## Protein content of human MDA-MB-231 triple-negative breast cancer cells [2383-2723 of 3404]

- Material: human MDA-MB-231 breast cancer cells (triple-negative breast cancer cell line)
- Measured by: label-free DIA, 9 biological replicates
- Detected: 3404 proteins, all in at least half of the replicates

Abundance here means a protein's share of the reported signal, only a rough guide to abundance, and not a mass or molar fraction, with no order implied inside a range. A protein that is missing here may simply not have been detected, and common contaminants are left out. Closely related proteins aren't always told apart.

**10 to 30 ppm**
gene	name
ABCF3	ATP-binding cassette sub-family F member 3
ABHD10	Palmitoyl-protein thioesterase ABHD10, mitochondrial
ABHD12	Lysophosphatidylserine lipase ABHD12
ACAD8	Isobutyryl-CoA dehydrogenase, mitochondrial
ACY1	Aminoacylase-1
ADIRF	Adipogenesis regulatory factor
AFDN	Afadin
AGFG1	Arf-GAP domain and FG repeat-containing protein 1
AGK	Acylglycerol kinase, mitochondrial
AGO2	Protein argonaute-2
AJUBA	LIM domain-containing protein ajuba
AKR1B15	Aldo-keto reductase family 1 member B15
ANKFY1	Rabankyrin-5
AP3M1	AP-3 complex subunit mu-1
APPL1	DCC-interacting protein 13-alpha
ARFGEF2	Brefeldin A-inhibited guanine nucleotide-exchange protein 2
ARL1	ADP-ribosylation factor-like protein 1
ATG3	Ubiquitin-like-conjugating enzyme ATG3
ATP6V1H	V-type proton ATPase subunit H
ATXN2	Ataxin-2
AURKA	Aurora kinase A
BAIAP2L1	BAR/IMD domain-containing adapter protein 2-like 1
BAZ1B	Tyrosine-protein kinase BAZ1B
BCAR1	Breast cancer anti-estrogen resistance protein 1
BCL10	B-cell lymphoma/leukemia 10
BICD2	Protein bicaudal D homolog 2
BMS1	Ribosome biogenesis protein BMS1 homolog
BOD1L1	Biorientation of chromosomes in cell division protein 1-like 1
CASP8	Caspase-8
CC2D1A	Coiled-coil and C2 domain-containing protein 1A
CCDC93	Coiled-coil domain-containing protein 93
CCDC9B	Coiled-coil domain-containing protein 9B
CCN2	CCN family member 2
CCNB1	G2/mitotic-specific cyclin-B1
CCS	Copper chaperone for superoxide dismutase
CD99L2	CD99 antigen-like protein 2
CEBPZ	CCAAT/enhancer-binding protein zeta
CENPB	Major centromere autoantigen B
CEP41	Centrosomal protein of 41 kDa
CFAP20	Cilia- and flagella-associated protein 20
CFDP1	Craniofacial development protein 1
CGAS	Cyclic GMP-AMP synthase
CHMP1B	Charged multivesicular body protein 1b
CHMP4A	Charged multivesicular body protein 4a
CLGN	Calmegin
CLIP1	CAP-Gly domain-containing linker protein 1
CLPX	ATP-dependent clpX-like chaperone, mitochondrial
CMAS	N-acylneuraminate cytidylyltransferase
CNPY3	Protein canopy homolog 3
COASY	Bifunctional coenzyme A synthase
COG5	Conserved oligomeric Golgi complex subunit 5
CRYBG1	Beta/gamma crystallin domain-containing protein 1
CRYZ	Quinone oxidoreductase
CRYZL1	Quinone oxidoreductase-like protein 1
CSK	Tyrosine-protein kinase CSK
CSRP2	Cysteine and glycine-rich protein 2
CTBP2	C-terminal-binding protein 2
CTNNBL1	Beta-catenin-like protein 1
CTSL	Procathepsin L
CUL1	Cullin-1
CYP51A1	Lanosterol 14-alpha demethylase
DAGLB	Diacylglycerol lipase-beta
DCTN5	Dynactin subunit 5
DCUN1D5	DCN1-like protein 5
DDX20	Probable ATP-dependent RNA helicase DDX20
DDX56	Probable ATP-dependent RNA helicase DDX56
DHPS	Deoxyhypusine synthase
DHRS7B	Dehydrogenase/reductase SDR family member 7B
DHX16	Pre-mRNA-splicing factor ATP-dependent RNA helicase DHX16
DLGAP4	Disks large-associated protein 4
DNTTIP2	Deoxynucleotidyltransferase terminal-interacting protein 2
DOHH	Deoxyhypusine hydroxylase
DUSP23	Dual specificity protein phosphatase 23
DVL2	Segment polarity protein dishevelled homolog DVL-2
DYNLT1	Dynein light chain Tctex-type 1
EGLN1	Egl nine homolog 1
EHBP1	EH domain-binding protein 1
EHBP1L1	EH domain-binding protein 1-like protein 1
EIF2B2	Translation initiation factor eIF2B subunit beta
EIF2B3	Translation initiation factor eIF2B subunit gamma
ELMOD2	ELMO domain-containing protein 2
EMC8	ER membrane protein complex subunit 8
ENAH	Protein enabled homolog
ENPP1	Ectonucleotide pyrophosphatase/phosphodiesterase family member 1
EPDR1	Mammalian ependymin-related protein 1
EPS15	Epidermal growth factor receptor substrate 15
EPS8	Epidermal growth factor receptor kinase substrate 8
ERC1	ELKS/Rab6-interacting/CAST family member 1
ERGIC1	Endoplasmic reticulum-Golgi intermediate compartment protein 1
EXOC5	Exocyst complex component 5
EXOSC10	Exosome complex component 10
FAM107B	Protein FAM107B
FAM91A1	Protein FAM91A1
FHL1	Four and a half LIM domains protein 1
FIP1L1	Pre-mRNA 3'-end-processing factor FIP1
FN3KRP	Ketosamine-3-kinase
FUT8	Alpha-(1,6)-fucosyltransferase
FXR2	RNA-binding protein FXR2
GAMT	Guanidinoacetate N-methyltransferase
GCDH	Glutaryl-CoA dehydrogenase, mitochondrial
GFPT2	Glutamine--fructose-6-phosphate aminotransferase [isomerizing] 2
GLRX	Glutaredoxin-1
GMPPA	Mannose-1-phosphate guanylyltransferase regulatory subunit alpha
GNL1	Guanine nucleotide-binding protein-like 1
GOLGA5	Golgin subfamily A member 5
GOLPH3	Golgi phosphoprotein 3
GPHN	Gephyrin
GPX8	Probable glutathione peroxidase 8
GSK3A	Glycogen synthase kinase-3 alpha
GTF2F1	General transcription factor IIF subunit 1
GTF2F2	General transcription factor IIF subunit 2
HECTD1	E3 ubiquitin-protein ligase HECTD1
HERC4	Probable E3 ubiquitin-protein ligase HERC4
HGH1	Protein HGH1 homolog
HIBCH	3-hydroxyisobutyryl-CoA hydrolase, mitochondrial
HOOK3	Protein Hook homolog 3
HS2ST1	Heparan sulfate 2-O-sulfotransferase 1
IFIT2	Interferon-induced protein with tetratricopeptide repeats 2
IL18	Interleukin-18
ILVBL	2-hydroxyacyl-CoA lyase 2
ISCU	Iron-sulfur cluster assembly enzyme ISCU
ITCH	E3 ubiquitin-protein ligase Itchy homolog
ITGAV	Integrin alpha-V
JUN	Transcription factor Jun
KCTD3	BTB/POZ domain-containing protein KCTD3
KIF1C	Kinesin-like protein KIF1C
KIF23	Kinesin-like protein KIF23
KIF2C	Kinesin-like protein KIF2C
KLC2	Kinesin light chain 2
KRI1	Protein KRI1 homolog
KYAT3	Kynurenine--oxoglutarate transaminase 3
LACTB2	Endoribonuclease LACTB2
LAMB1	Laminin subunit beta-1
LAMC1	Laminin subunit gamma-1
LAMTOR2	Ragulator complex protein LAMTOR2
LANCL2	LanC-like protein 2
LARP4B	La-related protein 4B
LARP7	La-related protein 7
LPCAT1	Lysophosphatidylcholine acyltransferase 1
LRP10	Low-density lipoprotein receptor-related protein 10
LSM1	U6 snRNA-associated Sm-like protein LSm1
LSM14B	Protein LSM14 homolog B
LUC7L3	Luc7-like protein 3
LUZP1	Leucine zipper protein 1
MAIP1	m-AAA protease-interacting protein 1, mitochondrial
MAN2A1	Alpha-mannosidase 2
MAP1S	Microtubule-associated protein 1S
MAP7D3	MAP7 domain-containing protein 3
MCFD2	Multiple coagulation factor deficiency protein 2
MGST3	Glutathione S-transferase 3, mitochondrial
MICAL2	[F-actin]-monooxygenase MICAL2
MIX23	Protein MIX23
MLPH	Melanophilin
MMUT	Methylmalonyl-CoA mutase, mitochondrial
MPG	DNA-3-methyladenine glycosylase
MRPL15	Large ribosomal subunit protein uL15m
MRPL17	Large ribosomal subunit protein bL17m
MRPL19	Large ribosomal subunit protein bL19m
MRPL21	Large ribosomal subunit protein bL21m
MRPL22	Large ribosomal subunit protein uL22m
MRPL30	Large ribosomal subunit protein uL30m
MRPL39	Large ribosomal subunit protein mL39
MRPL41	Large ribosomal subunit protein mL41
MRPL46	Large ribosomal subunit protein mL46
MRPL49	Large ribosomal subunit protein mL49
MRPL9	Large ribosomal subunit protein bL9m
MRPS15	Small ribosomal subunit protein uS15m
MRPS18A	Large ribosomal subunit protein mL66
MRPS21	Small ribosomal subunit protein bS21m
MRPS22	Small ribosomal subunit protein mS22
MRPS23	Small ribosomal subunit protein mS23
MRPS28	Small ribosomal subunit protein bS1m
MRPS34	Small ribosomal subunit protein mS34
MRPS7	Small ribosomal subunit protein uS7m
MTOR	Serine/threonine-protein kinase mTOR
MTX1	Metaxin-1
MYO9B	Unconventional myosin-IXb
NAA25	N-alpha-acetyltransferase 25, NatB auxiliary subunit
NACC1	Nucleus accumbens-associated protein 1
NADK2	NAD kinase 2, mitochondrial
NDC1	Nucleoporin NDC1
NDUFAB1	Acyl carrier protein, mitochondrial
NDUFAF3	NADH dehydrogenase [ubiquinone] 1 alpha subcomplex assembly factor 3
NDUFB10	NADH dehydrogenase [ubiquinone] 1 beta subcomplex subunit 10
NDUFB4	NADH dehydrogenase [ubiquinone] 1 beta subcomplex subunit 4
NDUFB8	NADH dehydrogenase [ubiquinone] 1 beta subcomplex subunit 8, mitochondrial
NDUFS6	NADH dehydrogenase [ubiquinone] iron-sulfur protein 6, mitochondrial
NDUFV2	NADH dehydrogenase [ubiquinone] flavoprotein 2, mitochondrial
NECAP2	Adaptin ear-binding coat-associated protein 2
NEK9	Serine/threonine-protein kinase Nek9
NELFB	Negative elongation factor B
NEMP1	Nuclear envelope integral membrane protein 1
NEU1	Sialidase-1
NFKB2	Nuclear factor NF-kappa-B p100 subunit
NKRF	NF-kappa-B-repressing factor
NLN	Neurolysin, mitochondrial
NOC3L	Nucleolar complex protein 3 homolog
NRP1	Neuropilin-1
NT5DC1	5'-nucleotidase domain-containing protein 1
NTMT1	N-terminal Xaa-Pro-Lys N-methyltransferase 1
NTPCR	Cancer-related nucleoside-triphosphatase
NUB1	NEDD8 ultimate buster 1
NUDT4B/NUDT4	Diphosphoinositol polyphosphate phosphohydrolase NUDT4B
NUP188	Nucleoporin NUP188
NUP35	Nucleoporin NUP35
NUP37	Nucleoporin Nup37
NUP62	Nuclear pore glycoprotein p62
PACSIN3	Protein kinase C and casein kinase substrate in neurons protein 3
PAF1	RNA polymerase II-associated factor 1 homolog
PARD6B	Partitioning defective 6 homolog beta
PATL1	Protein PAT1 homolog 1
PBXIP1	Pre-B-cell leukemia transcription factor-interacting protein 1
PCID2	PCI domain-containing protein 2
PDCD4	Programmed cell death protein 4
PDCL3	Phosducin-like protein 3
PDHX	Pyruvate dehydrogenase protein X component, mitochondrial
PDLIM2	PDZ and LIM domain protein 2
PDS5B	Sister chromatid cohesion protein PDS5 homolog B
PELO	Protein pelota homolog
PELP1	Proline-, glutamic acid- and leucine-rich protein 1
PEX14	Peroxisomal membrane protein PEX14
PGM2L1	Glucose 1,6-bisphosphate synthase
PHC2	Polyhomeotic-like protein 2
PHF6	PHD finger protein 6
PIGT	GPI-anchor transamidase component PIGT
PKN2	Serine/threonine-protein kinase N2
PLSCR1	Phospholipid scramblase 1
PLXNA1	Plexin-A1
PLXNB2	Plexin-B2
PM20D2	Xaa-Arg dipeptidase
PMPCA	Mitochondrial-processing peptidase subunit alpha
PNPT1	Polyribonucleotide nucleotidyltransferase 1, mitochondrial
POLD2	DNA polymerase delta subunit 2
POLR1A	DNA-directed RNA polymerase I subunit RPA1
POLR1G	DNA-directed RNA polymerase I subunit RPA34
POLR2B	DNA-directed RNA polymerase II subunit RPB2
POM121C	Nuclear envelope pore membrane protein POM 121C
PPAT	Amidophosphoribosyltransferase
PPFIBP1	Liprin-beta-1
PPIE	Peptidyl-prolyl cis-trans isomerase E
PPL	Periplakin
PPM1F	Protein phosphatase 1F
PPP1R10	Serine/threonine-protein phosphatase 1 regulatory subunit 10
PPP1R2	Protein phosphatase inhibitor 2
PPP4R3A	Serine/threonine-protein phosphatase 4 regulatory subunit 3A
PPP6R1	Serine/threonine-protein phosphatase 6 regulatory subunit 1
PPT1	Palmitoyl-protein thioesterase 1
PRC1	Protein regulator of cytokinesis 1
PRKAA1	5'-AMP-activated protein kinase catalytic subunit alpha-1
PSEN2	Presenilin-2
PSME4	Proteasome activator complex subunit 4
PTBP3	Polypyrimidine tract-binding protein 3
PTDSS2	Phosphatidylserine synthase 2
PTPN12	Tyrosine-protein phosphatase non-receptor type 12
PUM3	Pumilio homolog 3
PWP2	Periodic tryptophan protein 2 homolog
PYCARD	Apoptosis-associated speck-like protein containing a CARD
PYCR3	Pyrroline-5-carboxylate reductase 3
PYM1	Partner of Y14 and mago
QKI	KH domain-containing RNA-binding protein QKI
QPCTL	Glutaminyl-peptide cyclotransferase-like protein
QTRT1	Queuine tRNA-ribosyltransferase catalytic subunit 1
RAB27A	Ras-related protein Rab-27A
RAB27B	Ras-related protein Rab-27B
RAB3GAP2	Rab3 GTPase-activating protein non-catalytic subunit
RABGAP1	Rab GTPase-activating protein 1
RABL6	Rab-like protein 6
RAPH1	Ras-associated and pleckstrin homology domains-containing protein 1
RBM10	RNA-binding protein 10
RER1	Protein RER1
RHOT2	Mitochondrial Rho GTPase 2
RIDA	2-iminobutanoate/2-iminopropanoate deaminase
ROCK1	Rho-associated protein kinase 1
RRAGA	Ras-related GTP-binding protein A
SAAL1	Protein SAAL1
SCD	Stearoyl-CoA desaturase
SCO2	Protein SCO2 homolog, mitochondrial
SEC24B	Protein transport protein Sec24B
SEH1L	Nucleoporin SEH1
SENP3	Sentrin-specific protease 3
SEPTIN10	Septin-10
SETD3	Actin-histidine N-methyltransferase
SHMT1	Serine hydroxymethyltransferase, cytosolic
SIN3A	Paired amphipathic helix protein Sin3a
SLC30A1	Proton-coupled zinc antiporter SLC30A1
SLC35F6	Solute carrier family 35 member F6
SLTM	SAFB-like transcription modulator
SMAP	Small acidic protein
SMARCA4	SWI/SNF-related matrix-associated actin-dependent regulator of chromatin subfamily A member 4
SMTN	Smoothelin
SNAP23	Synaptosomal-associated protein 23
SNTB2	Beta-2-syntrophin
SNX18	Sorting nexin-18
SPAG5	Sperm-associated antigen 5
SPART	Spartin
SPCS2	Signal peptidase complex subunit 2
SRGAP2	SLIT-ROBO Rho GTPase-activating protein 2
STAG2	Cohesin subunit SA-2
STK10	Serine/threonine-protein kinase 10
STK3	Serine/threonine-protein kinase 3
STX12	Syntaxin-12
STX8	Syntaxin-8
STXBP3	Syntaxin-binding protein 3
SUPV3L1	ATP-dependent RNA helicase SUPV3L1, mitochondrial
SYNE2	Nesprin-2
TACC3	Transforming acidic coiled-coil-containing protein 3
TARS2	Threonine--tRNA ligase, mitochondrial
TAX1BP1	Tax1-binding protein 1
TBC1D4	TBC1 domain family member 4
TBC1D5	TBC1 domain family member 5
TBCE	Tubulin-specific chaperone E
TBL3	Transducin beta-like protein 3
TCEAL3	Transcription elongation factor A protein-like 3
TIMM8A	Mitochondrial import inner membrane translocase subunit Tim8 A
TLE3	Transducin-like enhancer protein 3
TMF1	TATA element modulatory factor
TMUB1	Transmembrane and ubiquitin-like domain-containing protein 1
TP53	Cellular tumor antigen p53
TPP1	Tripeptidyl-peptidase 1
TRA2A	Transformer-2 protein homolog alpha
TRIM47	E3 ubiquitin-protein ligase TRIM47
TRIOBP	TRIO and F-actin-binding protein
TRMT6	tRNA (adenine(58)-N(1))-methyltransferase non-catalytic subunit TRM6
TST	Thiosulfate sulfurtransferase
TUT7	Terminal uridylyltransferase 7
TXNDC9	Thioredoxin domain-containing protein 9
TXNRD2	Thioredoxin reductase 2, mitochondrial
TYMP	Thymidine phosphorylase
UBA5	Ubiquitin-like modifier-activating enzyme 5
UBAP2	Ubiquitin-associated protein 2
UTP14A	U3 small nucleolar RNA-associated protein 14 homolog A
UTP18	U3 small nucleolar RNA-associated protein 18 homolog
WDFY1	WD repeat and FYVE domain-containing protein 1
WDR18	WD repeat-containing protein 18
WDR44	WD repeat-containing protein 44
WNK1	Serine/threonine-protein kinase WNK1
XRCC1	DNA repair protein XRCC1
YIPF3	Protein YIPF3
YLPM1	YLP motif-containing protein 1
ZC3HAV1L	Zinc finger CCCH-type antiviral protein 1-like
ZNF326	DBIRD complex subunit ZNF326